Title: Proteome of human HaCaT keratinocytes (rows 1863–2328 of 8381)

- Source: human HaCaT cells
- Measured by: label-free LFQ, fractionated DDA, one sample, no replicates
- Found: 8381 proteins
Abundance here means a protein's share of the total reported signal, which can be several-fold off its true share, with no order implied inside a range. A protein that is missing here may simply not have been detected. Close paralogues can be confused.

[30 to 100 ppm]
gene_name	protein_name
AAAS	Aladin
AARSD1	Alanyl-tRNA editing protein Aarsd1
ABCC1	Multidrug resistance-associated protein 1
ABHD14B	Putative protein-lysine deacylase ABHD14B
ACADM	Medium-chain specific acyl-CoA dehydrogenase, mitochondrial
ACOT1	Acyl-coenzyme A thioesterase 1
ACY1	Aminoacylase-1
ADISSP	Adipose-secreted signaling protein
ADPGK	ADP-dependent glucokinase
AFDN	Afadin
AFG2A	ATPase family gene 2 protein homolog A
AGK	Acylglycerol kinase, mitochondrial
AGL	Glycogen debranching enzyme
AGR2	Anterior gradient protein 2 homolog
AHCYL1	S-adenosylhomocysteine hydrolase-like protein 1
AKAP1	A-kinase anchor protein 1, mitochondrial
AKAP9	A-kinase anchor protein 9
AKR7A2	Aflatoxin B1 aldehyde reductase member 2
ALDH16A1	Aldehyde dehydrogenase family 16 member A1
ALG1	Chitobiosyldiphosphodolichol beta-mannosyltransferase
ANXA8	Annexin A8
AP2A2	AP-2 complex subunit alpha-2
ARAP1	Arf-GAP with Rho-GAP domain, ANK repeat and PH domain-containing protein 1
ARFGAP1	ADP-ribosylation factor GTPase-activating protein 1
ARFGEF2	Brefeldin A-inhibited guanine nucleotide-exchange protein 2
ARFIP1	Arfaptin-1
ARHGAP29	Rho GTPase-activating protein 29
ARID1A	AT-rich interactive domain-containing protein 1A
ARL3	ADP-ribosylation factor-like protein 3
ARPP19	cAMP-regulated phosphoprotein 19
ASAH1	ceramidase
ATAD1	Outer mitochondrial transmembrane helix translocase
ATAD2	ATPase family AAA domain-containing protein 2
ATP1B1	Sodium/potassium-transporting ATPase subunit beta-1
ATP2B1	Plasma membrane calcium-transporting ATPase 1
ATP5IF1	ATPase inhibitor, mitochondrial
ATP5MK	ATP synthase F(0) complex subunit k, mitochondrial
ATP6V1C1	V-type proton ATPase subunit C 1
ATP6V1E1	V-type proton ATPase subunit E 1
ATP6V1H	V-type proton ATPase subunit H
B3KT21	BH3-interacting domain death agonist
B4DL80	Cell division cycle protein 27 homolog
B4DXB9	Serine--tRNA ligase, mitochondrial
B7Z4C7	cDNA FLJ57321, moderately similar to Moesin
BAIAP2L1	BAR/IMD domain-containing adapter protein 2-like 1
BAX	Apoptosis regulator BAX
BCAR1	Breast cancer anti-estrogen resistance protein 1
BCAS2	Pre-mRNA-splicing factor SPF27
BRAT1	Integrator complex assembly factor BRAT1
BRK1	Protein BRICK1
BROX	BRO1 domain-containing protein BROX
BYSL	Bystin
C6orf11	WD repeat-containing protein 46
C6orf132	Uncharacterized protein C6orf132
CALD1	Caldesmon 1
CAMK2G	calcium/calmodulin-dependent protein kinase
CD59	CD59 glycoprotein
CDA	Cytidine deaminase
CDC42BPB	Serine/threonine-protein kinase MRCK beta
CDH3	Cadherin-3
CDK2	Cyclin-dependent kinase 2
CDK5RAP3	CDK5 regulatory subunit-associated protein 3
CGN	Cingulin
CIAO1	Probable cytosolic iron-sulfur protein assembly protein CIAO1
CIP2A	Protein CIP2A
CIRBP	Cold-inducible RNA-binding protein
CKB	Creatine kinase B-type
CKS1B	Cyclin-dependent kinases regulatory subunit 1
CLASP1	CLIP-associating protein 1
CLPB	Mitochondrial disaggregase
CLPTM1	Putative lipid scramblase CLPTM1
CNTRL	Centriolin
COBLL1	Cordon-bleu WH2 repeat protein like 1
COG4	Conserved oligomeric Golgi complex subunit 4
COL12A1	Collagen alpha-1(XII) chain
COPG2	Coatomer subunit gamma-2
COPS3	COP9 signalosome complex subunit 3
COX6A1	Cytochrome c oxidase subunit 6A1, mitochondrial
COX7C	Cytochrome c oxidase subunit 7C, mitochondrial
CRNKL1	Crooked neck-like protein 1
CSNK1E	Casein kinase I isoform epsilon
CSTF2T	Cleavage stimulation factor subunit 2 tau variant
CSTF3	Cleavage stimulation factor subunit 3
CTCF	Transcriptional repressor CTCF
CTR9	RNA polymerase-associated protein CTR9 homolog
CTSA	Lysosomal protective protein
DAP3	Small ribosomal subunit protein mS29
DAZAP1/MEF2D fusion	DAZAP1/MEF2D fusion protein
DBN1	Drebrin
DCAF13	DDB1- and CUL4-associated factor 13
DDRGK1	DDRGK domain-containing protein 1
DDX41	Probable ATP-dependent RNA helicase DDX41
DDX50	ATP-dependent RNA helicase DDX50
DHCR7	7-dehydrocholesterol reductase
DHX16	Pre-mRNA-splicing factor ATP-dependent RNA helicase DHX16
DIABLO	Diablo IAP-binding mitochondrial protein
DICER1	Endoribonuclease Dicer
DIP2B	Disco-interacting protein 2 homolog B
DNAJA3	DnaJ homolog subfamily A member 3, mitochondrial
DNAJB12	DnaJ homolog subfamily B member 12
DNAJC2	DnaJ homolog subfamily C member 2
DNTTIP2	Deoxynucleotidyltransferase terminal-interacting protein 2
DOCK5	Dedicator of cytokinesis protein 5
DRG2	Developmentally-regulated GTP-binding protein 2
DUOX1	Dual oxidase 1
DYNLRB1	Dynein light chain roadblock-type 1
EDC3	Enhancer of mRNA-decapping protein 3
EEFSEC	Selenocysteine-specific elongation factor
EIF2B1	Translation initiation factor eIF2B subunit alpha
EIF2B3	Translation initiation factor eIF2B subunit gamma
EIF2B4	Translation initiation factor eIF2B subunit delta
EIF4A2	Eukaryotic initiation factor 4A-II
EMC1	ER membrane protein complex subunit 1
EMC8	ER membrane protein complex subunit 8
EMG1	Ribosomal RNA small subunit methyltransferase NEP1
ENDOD1	Endonuclease domain-containing 1 protein
EPS15	Epidermal growth factor receptor substrate 15
EPS15L1	Epidermal growth factor receptor substrate 15-like 1
EPS8	Epidermal growth factor receptor kinase substrate 8
ERCC6L	DNA excision repair protein ERCC-6-like
ESF1	ESF1 homolog
EXOC4	Exocyst complex component 4
EXOC7	Exocyst complex component 7
EXOSC4	Exosome complex component RRP41
EXOSC7	Exosome complex component RRP42
FAF1	FAS-associated factor 1
FAM162A	Protein FAM162A
FAM50A	Protein FAM50A
FAM98A	Protein FAM98A
FASTKD2	FAST kinase domain-containing protein 2, mitochondrial
FKBP2	Peptidyl-prolyl cis-trans isomerase FKBP2
FKBP9	Peptidyl-prolyl cis-trans isomerase FKBP9
FTO	Alpha-ketoglutarate-dependent dioxygenase FTO
GALNT5	Polypeptide N-acetylgalactosaminyltransferase 5
GATAD2A	Transcriptional repressor p66-alpha
GATAD2B	Transcriptional repressor p66-beta
GEMIN4	Gem (Nuclear organelle) associated protein 4
GIT1	ARF GTPase-activating protein GIT1
GLUL	Glutamine synthetase
GMPPA	Mannose-1-phosphate guanylyltransferase regulatory subunit alpha
GNA11	Guanine nucleotide-binding protein subunit alpha-11
GNPDA1	Glucosamine-6-phosphate deaminase 1
GOLGA3	Golgin subfamily A member 3
GORASP2	Golgi reassembly-stacking protein 2
GPAM	Glycerol-3-phosphate acyltransferase 1, mitochondrial
GPHN	Gephyrin
GPKOW	G-patch domain and KOW motifs-containing protein
GRIPAP1	GRIP1-associated protein 1
GRPEL1	GrpE protein homolog 1, mitochondrial
GSK3B	Glycogen synthase kinase-3 beta
GTF3C4	General transcription factor 3C polypeptide 4
GTF3C5	General transcription factor 3C polypeptide 5
GUK1	Guanylate kinase
GYS1	Glycogen [starch] synthase, muscle
H1-1	Histone H1.1
H3BN98	40S ribosomal protein S15a
HACD2	Very-long-chain (3R)-3-hydroxyacyl-CoA dehydratase 2
HAT1	Histone acetyltransferase type B catalytic subunit
HDGFL2	Hepatoma-derived growth factor-related protein 2
HEBP2	Heme-binding protein 2
HERC4	Probable E3 ubiquitin-protein ligase HERC4
HEXA	Beta-hexosaminidase subunit alpha
HK2	Hexokinase-2
HLA-C	HLA class I histocompatibility antigen, C alpha chain
HMGB3	High mobility group protein B3
HMGCS1	Hydroxymethylglutaryl-CoA synthase, cytoplasmic
HNRNPLL	Heterogeneous nuclear ribonucleoprotein L-like
HPCAL1	Hippocalcin-like protein 1
HSPA14	Heat shock 70 kDa protein 14
HSPBP1	Hsp70-binding protein 1
HTATIP2	Protein HTATIP2
IGBP1	Immunoglobulin-binding protein 1
ILKAP	Integrin-linked kinase-associated serine/threonine phosphatase 2C
INTS13	Integrator complex subunit 13
INTS3	Integrator complex subunit 3
IPO11	Importin-11
IQGAP3	Ras GTPase-activating-like protein IQGAP3
ISG15	Ubiquitin-like protein ISG15
ISYNA1	Inositol-3-phosphate synthase 1
ITCH	E3 ubiquitin-protein ligase Itchy homolog
ITGB6	Integrin beta-6
IVD	Isovaleryl-CoA dehydrogenase, mitochondrial
JUNB	Transcription factor JunB
KDM2A	Lysine-specific demethylase 2A
KDSR	3-ketodihydrosphingosine reductase
KIAA0415	KIAA0415 gene product
KIF20A	Kinesin-like protein KIF20A
KIF23	Kinesin-like protein KIF23
KIF2C	Kinesin-like protein KIF2C
KIFBP	KIF-binding protein
KLC2	Kinesin light chain 2
KPNA3	Importin subunit alpha-4
KRR1	KRR1 small subunit processome component homolog
KRT3	Keratin, type II cytoskeletal 3
KRT80	Keratin, type II cytoskeletal 80
LAMA3	Laminin subunit alpha-3
LARP4	La-related protein 4
LARP4B	La-related protein 4B
LEMD2	LEM domain-containing protein 2
LEMD3	Inner nuclear membrane protein Man1
LIG1	DNA ligase 1
LIG3	DNA ligase 3
LIN7C	Protein lin-7 homolog C
LLGL1	Lethal(2) giant larvae protein homolog 1
LNPEP	Leucyl-cystinyl aminopeptidase
LPCAT1	Lysophosphatidylcholine acyltransferase 1
LRPAP1	Alpha-2-macroglobulin receptor-associated protein
LRRC40	Leucine-rich repeat-containing protein 40
LRSAM1	E3 ubiquitin-protein ligase LRSAM1
LSM4	U6 snRNA-associated Sm-like protein LSm4
LTB4DH	
LUC7L3	Luc7-like protein 3
MANF	Mesencephalic astrocyte-derived neurotrophic factor
MAP2K3	Dual specificity mitogen-activated protein kinase kinase 3
MAP7D1	MAP7 domain-containing protein 1
MAPK14	Mitogen-activated protein kinase 14
MAPRE2	Microtubule-associated protein RP/EB family member 2
MEAK7	MTOR-associated protein MEAK7
MELTF	Melanotransferrin
MEMO1	Protein MEMO1
MMS19	MMS19 nucleotide excision repair protein homolog
MOB1A	MOB kinase activator 1A
MORF4L1	Mortality factor 4-like protein 1
MPHOSPH10	U3 small nucleolar ribonucleoprotein protein MPP10
MRPL15	Large ribosomal subunit protein uL15m
MRPL19	Large ribosomal subunit protein bL19m
MRPL24	Large ribosomal subunit protein uL24m
MRPL38	Large ribosomal subunit protein mL38
MRPL39	Large ribosomal subunit protein mL39
MRPL43	Large ribosomal subunit protein mL43
MRPL47	Large ribosomal subunit protein uL29m
MRPS18B	Small ribosomal subunit protein mS40
MRPS25	Small ribosomal subunit protein mS25
MRPS34	Small ribosomal subunit protein mS34
MRPS5	Small ribosomal subunit protein uS5m
MTX1	Metaxin-1
NAGK	N-acetyl-D-glucosamine kinase
NCEH1	Neutral cholesterol ester hydrolase 1
NCOR2	Nuclear receptor corepressor 2
NDC80	Kinetochore protein NDC80 homolog
NDRG1	Protein NDRG1
NDUFA12	NADH dehydrogenase [ubiquinone] 1 alpha subcomplex subunit 12
NDUFA13	NADH dehydrogenase [ubiquinone] 1 alpha subcomplex subunit 13
NEDD8-MDP1	Magnesium-dependent phosphatase 1
NEK9	Serine/threonine-protein kinase Nek9
NELFB	Negative elongation factor B
NEMF	Ribosome quality control complex subunit NEMF
NFKB1	Nuclear factor NF-kappa-B p105 subunit
NHLRC2	NHL repeat-containing protein 2
NHP2	H/ACA ribonucleoprotein complex subunit 2
NIP7	60S ribosome subunit biogenesis protein NIP7 homolog
NIPSNAP2	Protein NipSnap homolog 2
NIT1	Deaminated glutathione amidase
NKRF	NF-kappa-B-repressing factor
NLE1	Notchless protein homolog 1
NOC4L	Nucleolar complex protein 4 homolog
NOL6	Nucleolar protein 6
NOP16	Nucleolar protein 16
NPC2	NPC intracellular cholesterol transporter 2
NPM3	Nucleoplasmin-3
NSUN5	28S rRNA (cytosine-C(5))-methyltransferase
NT5C2	Cytosolic purine 5'-nucleotidase
NT5C3	5-nucleotidase
NUCKS1	Nuclear ubiquitous casein and cyclin-dependent kinase substrate 1
NUDCD1	NudC domain-containing protein 1
NUDCD3	NudC domain-containing protein 3
NUFIP2	FMR1-interacting protein NUFIP2
NUP210	Nuclear pore membrane glycoprotein 210
NUP37	Nucleoporin Nup37
NVL	Nuclear valosin-containing protein-like
NXF1	Nuclear RNA export factor 1
OAS3	2'-5'-oligoadenylate synthase 3
OCIAD1	OCIA domain-containing protein 1
OGA	Protein O-GlcNAcase
OSBPL3	Oxysterol-binding protein-related protein 3
OSTF1	Osteoclast-stimulating factor 1
OXCT1	Succinyl-CoA:3-ketoacid coenzyme A transferase 1, mitochondrial
P3H2	Prolyl 3-hydroxylase 2
P4HA2	Prolyl 4-hydroxylase subunit alpha-2
PAF1	RNA polymerase II-associated factor 1 homolog
PAIP1	Polyadenylate-binding protein-interacting protein 1
PALM2AKAP2	PALM2 and AKAP2 fusion
PAPOLA	Poly(A) polymerase alpha
PARVA	Alpha-parvin
PBDC1	Protein PBDC1
PBRM1	Protein polybromo-1
PC	Pyruvate carboxylase, mitochondrial
PDCL3	Phosducin-like protein 3
PDHX	Pyruvate dehydrogenase protein X component, mitochondrial
PDLIM2	PDZ and LIM domain protein 2
PECI	Enoyl-CoA delta isomerase 2
PFKFB2	6-phosphofructo-2-kinase/fructose-2,6-bisphosphatase 2
PGP	Glycerol-3-phosphate phosphatase
PHLDB1	Pleckstrin homology-like domain family B member 1
PHLDB2	Pleckstrin homology-like domain family B member 2
PHPT1	14 kDa phosphohistidine phosphatase
PIGT	GPI-anchor transamidase component PIGT
PIK3C2A	Phosphatidylinositol 4-phosphate 3-kinase C2 domain-containing subunit alpha
PIN1	Peptidyl-prolyl cis-trans isomerase NIMA-interacting 1
PIN4	Peptidyl-prolyl cis-trans isomerase NIMA-interacting 4
PKM2	Pyruvate kinase
PLEKHA7	Pleckstrin homology domain-containing family A member 7
PLS1	Plastin-1
PMVK	Phosphomevalonate kinase
POF1B	Protein POF1B
POLA1	DNA polymerase alpha catalytic subunit
POLE3	DNA polymerase epsilon subunit 3
POLR1C	DNA-directed RNA polymerases I and III subunit RPAC1
POLR1G	DNA-directed RNA polymerase I subunit RPA34
POLR2H	DNA-directed RNA polymerases I, II, and III subunit RPABC3
PPAT	Amidophosphoribosyltransferase
PPFIA1	Liprin-alpha-1
PPIL4	Peptidyl-prolyl cis-trans isomerase-like 4
PPP1R14B	Protein phosphatase 1 regulatory subunit 14B
PPP1R18	Phostensin
PPP1R8	Nuclear inhibitor of protein phosphatase 1
PPWD1	Peptidylprolyl isomerase domain and WD repeat-containing protein 1
PQBP1	Polyglutamine-binding protein 1
PRC1	Protein regulator of cytokinesis 1
PRIM1	DNA primase small subunit
PRIM2	DNA primase large subunit
PRKAA1	5'-AMP-activated protein kinase catalytic subunit alpha-1
PRKRA	Interferon-inducible double-stranded RNA-dependent protein kinase activator A
PRMT3	Protein arginine N-methyltransferase 3
PSMB6	Proteasome subunit beta type-6
PSME3IP1	PSME3-interacting protein
PSME4	Proteasome activator complex subunit 4
PTBP3	Polypyrimidine tract-binding protein 3
PTK7	Inactive tyrosine-protein kinase 7
PTPN12	Tyrosine-protein phosphatase non-receptor type 12
PTPN23	Tyrosine-protein phosphatase non-receptor type 23
PWP1	Periodic tryptophan protein 1 homolog
PWP2	Periodic tryptophan protein 2 homolog
PYCR3	Pyrroline-5-carboxylate reductase 3
Q86U75	
Q96DP0	cDNA FLJ31479 fis, clone NT2NE2001634, moderately similar to NADH-UBIQUINONE OXIDOREDUCTASE 9 KD SUBUNIT
QNG1	Queuosine 5'-phosphate N-glycosylase/hydrolase
RABEPK	Rab9 effector protein with kelch motifs
RABGGTA	Geranylgeranyl transferase type-2 subunit alpha
RACGAP1	Rac GTPase-activating protein 1
RANBP3	Ran-binding protein 3
RAP2B	Ras-related protein Rap-2b
RBM17	Splicing factor 45
RBM26	RNA-binding protein 26
RBM34	RNA-binding protein 34
RDH11	Retinol dehydrogenase 11
RER1	Protein RER1
RFC2	Replication factor C subunit 2
RFC3	Replication factor C subunit 3
RHOT2	Mitochondrial Rho GTPase 2
ROCK1	Rho-associated protein kinase 1
RPA3	Replication protein A 14 kDa subunit
RPGRIP1	X-linked retinitis pigmentosa GTPase regulator-interacting protein 1
RPS6KA4	Ribosomal protein S6 kinase alpha-4
RPUSD2	Pseudouridylate synthase RPUSD2
RSU1	Ras suppressor protein 1
RTKN	Rhotekin
RTTN	Rotatin
SACM1L	Phosphatidylinositol-3-phosphatase SAC1
SAMHD1	Deoxynucleoside triphosphate triphosphohydrolase SAMHD1
SCAF11	Protein SCAF11
SCAMP2	Secretory carrier-associated membrane protein 2
SCAMP3	Secretory carrier-associated membrane protein 3
SCYL1	N-terminal kinase-like protein
SEC22B	Vesicle-trafficking protein SEC22b
SF3B4	Splicing factor 3B subunit 4
SF3B6	Splicing factor 3B subunit 6
SGPL1	Sphingosine-1-phosphate lyase 1
SH3GLB1	Endophilin-B1
SKIC3	Superkiller complex protein 3
SKIV2L	Superkiller complex protein 2
SLC12A2	Solute carrier family 12 member 2
SLC25A11	Mitochondrial 2-oxoglutarate/malate carrier protein
SLC27A3	Long-chain fatty acid transport protein 3
SLC27A4	Long-chain fatty acid transport protein 4
SLC2A1	Solute carrier family 2, facilitated glucose transporter member 1
SLC4A1AP	Kanadaptin
SMAD3	Mothers against decapentaplegic homolog 3
SMARCD2	SWI/SNF-related matrix-associated actin-dependent regulator of chromatin subfamily D member 2
SMU1	WD40 repeat-containing protein SMU1
SNAP23	Synaptosomal-associated protein 23
SNX2	Sorting nexin-2
SOWAHC	Ankyrin repeat domain-containing protein SOWAHC
SPCS1	Signal peptidase complex subunit 1
SPOUT1	28S rRNA (uridine-N(3))-methyltransferase
SPR	Sepiapterin reductase
SPRR1B	Cornifin-B
SRPK1	SRSF protein kinase 1
SRRM1	Serine/arginine repetitive matrix protein 1
SRSF11	Serine/arginine-rich splicing factor 11
SSH3	Protein phosphatase Slingshot homolog 3
SSR1	Translocon-associated protein subunit alpha
STAG2	Cohesin subunit SA-2
STAT2	Signal transducer and activator of transcription 2
STAT6	Signal transducer and activator of transcription 6
STK24	Serine/threonine-protein kinase 24
STRN	Striatin
STX5	Syntaxin-5
SUN2	SUN domain-containing protein 2
SUPV3L1	ATP-dependent RNA helicase SUPV3L1, mitochondrial
SURF4	Surfeit locus protein 4
SYMPK	Symplekin
SYPL1	Synaptophysin like 1
TAP1	Antigen peptide transporter 1
TARS2	Threonine--tRNA ligase, mitochondrial
TAX1BP3	Tax1-binding protein 3
TBCE	Tubulin-specific chaperone E
TBL2	Transducin beta-like protein 2
THOC1	THO complex subunit 1
THOC6	THO complex subunit 6
THUMPD1	THUMP domain-containing protein 1
TIMM50	Mitochondrial import inner membrane translocase subunit TIM50
TK1	Thymidine kinase, cytosolic
TMED2	Transmembrane emp24 domain-containing protein 2
TMED7	Transmembrane emp24 domain-containing protein 7
TMEM205	Transmembrane protein 205
TMX2	Thioredoxin-related transmembrane protein 2
TNS4	Tensin-4
TOMM20	Mitochondrial import receptor subunit TOM20 homolog
TOP2B	DNA topoisomerase 2-beta
TP53	Cellular tumor antigen p53
TP63	Tumor protein 63
TPD52L1	Tumor protein D53
TPM2	Tropomyosin 2
TRAFD1	TRAF-type zinc finger domain-containing protein 1
TRIM16	Tripartite motif-containing protein 16
TRIM47	E3 ubiquitin-protein ligase TRIM47
TRIP10	Cdc42-interacting protein 4
TRMT6	tRNA (adenine(58)-N(1))-methyltransferase non-catalytic subunit TRM6
TRMT61A	tRNA (adenine(58)-N(1))-methyltransferase catalytic subunit TRMT61A
TSNAX	Translin-associated protein X
TUBGCP2	Gamma-tubulin complex component 2
TUBGCP3	Gamma-tubulin complex component 3
UBA3	NEDD8-activating enzyme E1 catalytic subunit
UBAC1	Ubiquitin-associated domain-containing protein 1
UBE2L3	Ubiquitin-conjugating enzyme E2 L3
UBE2O	(E3-independent) E2 ubiquitin-conjugating enzyme
UBE2Z	Ubiquitin-conjugating enzyme E2 Z
UBE3C	Ubiquitin-protein ligase E3C
UBR5	E3 ubiquitin-protein ligase UBR5
UCK2	Uridine-cytidine kinase 2
UFC1	Ubiquitin-fold modifier-conjugating enzyme 1
UFD1	Ubiquitin recognition factor in ER-associated degradation protein 1
UQCRH/UQCRHL	Cytochrome b-c1 complex subunit 6, mitochondrial
URB1	Nucleolar pre-ribosomal-associated protein 1
UROD	Uroporphyrinogen decarboxylase
USP24	Ubiquitin carboxyl-terminal hydrolase 24
USP39	Ubiquitin carboxyl-terminal hydrolase 39
USP47	Ubiquitin carboxyl-terminal hydrolase 47
UTP18	U3 small nucleolar RNA-associated protein 18 homolog
UTP4	U3 small nucleolar RNA-associated protein 4 homolog
VAMP8	Vesicle-associated membrane protein 8
VPS13C	Intermembrane lipid transfer protein VPS13C
WASHC2A	WASH complex subunit 2A
WDR44	WD repeat-containing protein 44
WDR55	WD repeat-containing protein 55
WDR82	WD repeat-containing protein 82
YAP1	Transcriptional coactivator YAP1
YARS2	Tyrosine--tRNA ligase, mitochondrial
YTHDF2	YTH domain-containing family protein 2
YY1	Transcriptional repressor protein YY1
ZC3H11A	Zinc finger CCCH domain-containing protein 11A
ZNF185	Zinc finger protein 185
ZNF557	Zinc finger protein 557
ZNF598	E3 ubiquitin-protein ligase ZNF598
ZRANB2	Zinc finger Ran-binding domain-containing protein 2